**LOC100285259 (Alpha-1_4 glucan phosphorylase), Zea mays**

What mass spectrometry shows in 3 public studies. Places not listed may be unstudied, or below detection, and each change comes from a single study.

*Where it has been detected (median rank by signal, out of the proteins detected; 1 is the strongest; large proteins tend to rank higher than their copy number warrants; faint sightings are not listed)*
- leaf	#520 of 1400 (2 studies, 500 to 520)
- root	#940 of 1600 (2 studies, 420 to 1500)

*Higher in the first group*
- PEG osmotic stress vs control in tolerant line — leaves of popcorn maize seedlings of the osmotic-tolerant inbred line 1824-2 — 2x (n=3)
- PEG osmotic stress vs control in sensitive line — leaves of popcorn maize seedlings of the osmotic-sensitive inbred line 1877-3 — 4.4x (n=3)